## Alanine aminotransferase 1 (GPT), Bos taurus

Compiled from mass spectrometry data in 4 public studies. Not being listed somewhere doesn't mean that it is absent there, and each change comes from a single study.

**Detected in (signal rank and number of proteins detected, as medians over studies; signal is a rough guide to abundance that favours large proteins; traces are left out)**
* skeletal muscle: no. 400 of 940 (1 study)
* longissimus thoracis muscle: no. 390 of 600 (1 study)
* cumulus cells: no. 760 of 2100 (1 study)
* rumen epithelium: no. 1700 of 3000 (1 study)